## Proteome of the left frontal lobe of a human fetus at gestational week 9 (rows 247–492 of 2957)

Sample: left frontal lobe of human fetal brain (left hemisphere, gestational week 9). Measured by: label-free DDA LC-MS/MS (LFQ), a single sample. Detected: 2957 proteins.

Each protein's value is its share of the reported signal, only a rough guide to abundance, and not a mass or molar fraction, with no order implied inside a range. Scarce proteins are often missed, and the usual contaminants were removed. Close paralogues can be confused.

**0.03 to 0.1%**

| gene name | protein name |
| --- | --- |
| AARS1 | Alanine--tRNA ligase, cytoplasmic |
| ACAT2 | Acetyl-CoA acetyltransferase, cytosolic |
| ACTL6A | Actin-like protein 6A |
| ACTN4 | Alpha-actinin-4 |
| ACTR1A | Alpha-centractin |
| ACTR2 | Actin-related protein 2 |
| ADH5 | Alcohol dehydrogenase class-3 |
| AHCY | Adenosylhomocysteinase |
| AHNAK | Neuroblast differentiation-associated protein AHNAK |
| AKR1A1 | Aldo-keto reductase family 1 member A1 |
| AKR1B1 | Aldo-keto reductase family 1 member B1 |
| ALDH7A1 | Alpha-aminoadipic semialdehyde dehydrogenase |
| ALDOC | Fructose-bisphosphate aldolase C |
| ALYREF | THO complex subunit 4 |
| AMBP | Protein AMBP |
| ANP32E | Acidic leucine-rich nuclear phosphoprotein 32 family member E |
| APEX1 | DNA repair nuclease/redox regulator APEX1 |
| ARL3 | ADP-ribosylation factor-like protein 3 |
| ARL6IP1 | ADP-ribosylation factor-like protein 6-interacting protein 1 |
| ARPP19 | cAMP-regulated phosphoprotein 19 |
| ATP1A3 | Sodium/potassium-transporting ATPase subunit alpha-3 |
| ATP5MG | ATP synthase F(0) complex subunit g, mitochondrial |
| ATP5MK | ATP synthase F(0) complex subunit k, mitochondrial |
| ATP5PB | ATP synthase peripheral stalk subunit b, mitochondrial |
| CALB2 | Calretinin |
| CAND1 | Cullin-associated NEDD8-dissociated protein 1 |
| CANX | Calnexin |
| CAPZB | F-actin-capping protein subunit beta |
| CARHSP1 | Calcium-regulated heat-stable protein 1 |
| CBX3 | Chromobox protein homolog 3 |
| CBX5 | Chromobox protein homolog 5 |
| CCT5 | T-complex protein 1 subunit epsilon |
| CCT7 | T-complex protein 1 subunit eta |
| CCT8 | T-complex protein 1 subunit theta |
| CDC42 | Cell division control protein 42 homolog |
| CENPV | Centromere protein V |
| CHCHD2/CHCHD2P9 | Coiled-coil-helix-coiled-coil-helix domain-containing protein 2 |
| CIRBP | Cold-inducible RNA-binding protein |
| CLIC1 | Chloride intracellular channel protein 1 |
| CLIC4 | Chloride intracellular channel protein 4 |
| CLTC | Clathrin heavy chain 1 |
| CNBP | CCHC-type zinc finger nucleic acid binding protein |
| CNN3 | Calponin-3 |
| CORO1C | Coronin-1C |
| COX7A2 | Cytochrome c oxidase subunit 7A2, mitochondrial |
| CREBBP | CREB-binding protein |
| CRIP2 | Cysteine-rich protein 2 |
| CTNNA1 | Catenin alpha-1 |
| DBI | Acyl-CoA-binding protein |
| DCTN2 | Dynactin subunit 2 |
| DCX | Neuronal migration protein doublecortin |
| DDX5 | Probable ATP-dependent RNA helicase DDX5 |
| DDX6 | Probable ATP-dependent RNA helicase DDX6 |
| DEK | Protein DEK |
| DSTN | Destrin |
| DYNC1H1 | Cytoplasmic dynein 1 heavy chain 1 |
| DYNLL1 | Dynein light chain 1, cytoplasmic |
| DYNLRB1/DYNLRB2 | Dynein light chain roadblock-type 1 |
| EEF1B2 | Elongation factor 1-beta |
| EEF1G | Elongation factor 1-gamma |
| EIF4A3 | Eukaryotic initiation factor 4A-III |
| ELAVL1 | ELAV-like protein 1 |
| ELAVL3 | ELAV-like protein 3 |
| ENO2 | Gamma-enolase |
| ESD | S-formylglutathione hydrolase |
| EWSR1 | RNA-binding protein EWS |
| FASN | Fatty acid synthase |
| FEN1 | Flap endonuclease 1 |
| FKBP1A | Peptidyl-prolyl cis-trans isomerase FKBP1A |
| FKBP4 | Peptidyl-prolyl cis-trans isomerase FKBP4 |
| FLNA | Filamin-A |
| FN1 | Fibronectin |
| GANAB | Neutral alpha-glucosidase AB |
| GATD3 | Glutamine amidotransferase-like class 1 domain-containing protein 3, mitochondrial |
| GLO1 | Lactoylglutathione lyase |
| GNAI2 | Guanine nucleotide-binding protein G(i) subunit alpha-2 |
| GNAI3 | Guanine nucleotide-binding protein G(i) subunit alpha-3 |
| GNAO1 | Guanine nucleotide-binding protein G(o) subunit alpha |
| GNB2 | Guanine nucleotide-binding protein G(I)/G(S)/G(T) subunit beta-2 |
| GNG2 | Guanine nucleotide-binding protein G(I)/G(S)/G(O) subunit gamma-2 |
| GNG5 | Guanine nucleotide-binding protein G(I)/G(S)/G(O) subunit gamma-5 |
| GOT2 | Aspartate aminotransferase, mitochondrial |
| GPC1 | Glypican-1 |
| GPC4 | Glypican-4 |
| GPI | Glucose-6-phosphate isomerase |
| GPM6A | Neuronal membrane glycoprotein M6-a |
| GTF2I | General transcription factor II-I |
| HDAC2 | Histone deacetylase 2 |
| HDGF | Hepatoma-derived growth factor |
| HMGN1 | Non-histone chromosomal protein HMG-14 |
| HNRNPUL2 | Heterogeneous nuclear ribonucleoprotein U-like protein 2 |
| HP1BP3 | Heterochromatin protein 1-binding protein 3 |
| HSPA4 | Heat shock 70 kDa protein 4 |
| HSPA9 | Stress-70 protein, mitochondrial |
| HSPE1 | 10 kDa heat shock protein, mitochondrial |
| IDH1 | Isocitrate dehydrogenase [NADP] cytoplasmic |
| IMPDH2 | Inosine-5'-monophosphate dehydrogenase 2 |
| IPO5 | Importin-5 |
| ISYNA1 | Inositol-3-phosphate synthase 1 |
| JPT1 | Jupiter microtubule associated homolog 1 |
| KPNB1 | Importin subunit beta-1 |
| LASP1 | LIM and SH3 domain protein 1 |
| LBR | Delta(14)-sterol reductase LBR |
| LGALS1 | Galectin-1 |
| LLGL1 | Lethal(2) giant larvae protein homolog 1 |
| LMNB2 | Lamin-B2 |
| LSM2 | U6 snRNA-associated Sm-like protein LSm2 |
| MACROH2A2 | Core histone macro-H2A.2 |
| MAP1LC3B/MAP1LC3B2 | Microtubule-associated protein 1 light chain 3 beta |
| MAPRE1 | Microtubule-associated protein RP/EB family member 1 |
| MAPT | Microtubule-associated protein tau |
| MAT2A | S-adenosylmethionine synthase isoform type-2 |
| MCM3 | DNA replication licensing factor MCM3 |
| MCM4 | DNA replication licensing factor MCM4 |
| MCM6 | DNA replication licensing factor MCM6 |
| MPST | 3-mercaptopyruvate sulfurtransferase |
| MYH10 | Myosin-10 |
| MYL12A/MYL12B/MYL9 | Myosin regulatory light chain 12A |
| NASP | Nuclear autoantigenic sperm protein |
| NUDC | Nuclear migration protein nudC |
| NUMA1 | Nuclear mitotic apparatus protein 1 |
| P4HB | Protein disulfide-isomerase |
| PA2G4 | Proliferation-associated protein 2G4 |
| PAFAH1B1 | Platelet-activating factor acetylhydrolase IB subunit beta |
| PAFAH1B3 | Platelet-activating factor acetylhydrolase IB subunit alpha1 |
| PFKM | ATP-dependent 6-phosphofructokinase, muscle type |
| PGD | 6-phosphogluconate dehydrogenase, decarboxylating |
| PHB1 | Prohibitin 1 |
| PHB2 | Prohibitin-2 |
| PLCB1 | 1-phosphatidylinositol 4,5-bisphosphate phosphodiesterase beta-1 |
| PLXNA1 | Plexin-A1 |
| PPIB | Peptidyl-prolyl cis-trans isomerase B |
| PPP2CA | Serine/threonine-protein phosphatase 2A catalytic subunit alpha isoform |
| PRDX3 | Thioredoxin-dependent peroxide reductase, mitochondrial |
| PRDX4 | Peroxiredoxin-4 |
| PRDX5 | Peroxiredoxin-5, mitochondrial |
| PRDX6 | Peroxiredoxin-6 |
| PRKCSH | Glucosidase 2 subunit beta |
| PRMT1 | Protein arginine N-methyltransferase 1 |
| PRPF19 | Pre-mRNA-processing factor 19 |
| PRPF6 | Pre-mRNA-processing factor 6 |
| PSIP1 | PC4 and SFRS1-interacting protein |
| PSMA6 | Proteasome subunit alpha type-6 |
| PTBP2 | Polypyrimidine tract-binding protein 2 |
| PTGES3 | Prostaglandin E synthase 3 |
| PTN | Pleiotrophin |
| RAB2A | Ras-related protein Rab-2A |
| RAB5C | Ras-related protein Rab-5C |
| RAB7A | Ras-related protein Rab-7a |
| RAC1/RAC2 | Ras-related C3 botulinum toxin substrate 1 |
| RACK1 | Small ribosomal subunit protein RACK1 |
| RALY | RNA-binding protein Raly |
| RAP1B/RAP1BL | Ras-related protein Rap-1b |
| RBM12 | RNA-binding protein 12 |
| RBP1 | Retinol-binding protein 1 |
| RHOA | Transforming protein RhoA |
| RNH1 | Ribonuclease inhibitor |
| RPL10 | Large ribosomal subunit protein uL16 |
| RPL10A | Large ribosomal subunit protein uL1 |
| RPL13A | Large ribosomal subunit protein uL13 |
| RPL18 | Large ribosomal subunit protein eL18 |
| RPL18A | Large ribosomal subunit protein eL20 |
| RPL24 | Large ribosomal subunit protein eL24 |
| RPL26 | Large ribosomal subunit protein uL24 |
| RPL27 | Large ribosomal subunit protein eL27 |
| RPL28 | Large ribosomal subunit protein eL28 |
| RPL3 | Large ribosomal subunit protein uL3 |
| RPL31 | Large ribosomal subunit protein eL31 |
| RPL35 | Large ribosomal subunit protein uL29 |
| RPL36A | Large ribosomal subunit protein eL42 |
| RPL4 | Large ribosomal subunit protein uL4 |
| RPL5 | Large ribosomal subunit protein uL18 |
| RPL7 | Large ribosomal subunit protein uL30 |
| RPL8 | Large ribosomal subunit protein uL2 |
| RPL9 | Large ribosomal subunit protein uL6 |
| RPS10 | Small ribosomal subunit protein eS10 |
| RPS11 | Small ribosomal subunit protein uS17 |
| RPS13 | Small ribosomal subunit protein uS15 |
| RPS15 | Small ribosomal subunit protein uS19 |
| RPS15A | Small ribosomal subunit protein uS8 |
| RPS16 | Small ribosomal subunit protein uS9 |
| RPS17 | Small ribosomal subunit protein eS17 |
| RPS19 | Small ribosomal subunit protein eS19 |
| RPS2 | Small ribosomal subunit protein uS5 |
| RPS21 | Small ribosomal subunit protein eS21 |
| RPS23 | Small ribosomal subunit protein uS12 |
| RPS25 | Small ribosomal subunit protein eS25 |
| RPS26/RPS26P11 | Small ribosomal subunit protein eS26 |
| RPS28 | Small ribosomal subunit protein eS28 |
| RPS3A | Small ribosomal subunit protein eS1 |
| RPS6 | Small ribosomal subunit protein eS6 |
| RPS6KA3 | Ribosomal protein S6 kinase alpha-3 |
| RPS7 | Small ribosomal subunit protein eS7 |
| RTN4 | Reticulon-4 |
| SARNP | SAP domain-containing ribonucleoprotein |
| SCAMP1 | Secretory carrier-associated membrane protein 1 |
| SCRN1 | Secernin-1 |
| SEPTIN11 | Septin-11 |
| SEPTIN2 | Septin-2 |
| SERPINH1 | Serpin H1 |
| SF3B2 | Splicing factor 3B subunit 2 |
| SF3B3 | Splicing factor 3B subunit 3 |
| SFXN1 | Sideroflexin-1 |
| SH3BGRL | Adapter SH3BGRL |
| SH3BGRL3 | SH3 domain-binding glutamic acid-rich-like protein 3 |
| SLC25A3 | Solute carrier family 25 member 3 |
| SLC25A5 | ADP/ATP translocase 2 |
| SLC25A6 | ADP/ATP translocase 3 |
| SNRPB2 | U2 small nuclear ribonucleoprotein B'' |
| SNRPC | U1 small nuclear ribonucleoprotein C |
| SNRPD1 | Small nuclear ribonucleoprotein Sm D1 |
| SNRPG/SNRPGP15 | Small nuclear ribonucleoprotein G |
| SPTAN1 | Spectrin alpha chain, non-erythrocytic 1 |
| SPTBN1 | Spectrin beta chain, non-erythrocytic 1 |
| SPTBN2 | Spectrin beta chain, non-erythrocytic 2 |
| SRI | Sorcin |
| SRP14 | Signal recognition particle 14 kDa protein |
| SRP9 | Signal recognition particle 9 kDa protein |
| SRSF2 | Serine/arginine-rich splicing factor 2 |
| SRSF3 | Serine/arginine-rich splicing factor 3 |
| SRSF4 | Serine/arginine-rich splicing factor 4 |
| SRSF7 | Serine/arginine-rich splicing factor 7 |
| SSB | Lupus La protein |
| SSBP1 | Single-stranded DNA-binding protein, mitochondrial |
| SUB1 | Activated RNA polymerase II transcriptional coactivator p15 |
| SYNE1 | Nesprin-1 |
| TAF15 | TATA-binding protein-associated factor 2N |
| TAGLN2 | Transgelin-2 |
| TALDO1 | Transaldolase |
| TBCB | Tubulin-folding cofactor B |
| TCP1 | T-complex protein 1 subunit alpha |
| TFG | Protein TFG |
| TNPO1 | Transportin-1 |
| TPM3 | Tropomyosin alpha-3 chain |
| TPT1 | Translationally-controlled tumor protein |
| TUFM | Elongation factor Tu, mitochondrial |
| TXNL1 | Thioredoxin-like protein 1 |
| U2AF2 | Splicing factor U2AF 65 kDa subunit |
| UBE2N | Ubiquitin-conjugating enzyme E2 N |
| UBE2V2 | Ubiquitin-conjugating enzyme E2 variant 2 |
| UQCRC2 | Cytochrome b-c1 complex subunit 2, mitochondrial |
| USP5 | Ubiquitin carboxyl-terminal hydrolase 5 |
| VAPA | Vesicle-associated membrane protein-associated protein A |
| VDAC2 | Non-selective voltage-gated ion channel VDAC2 |
| XRCC5 | X-ray repair cross-complementing protein 5 |
| ZNF207 | BUB3-interacting and GLEBS motif-containing protein ZNF207 |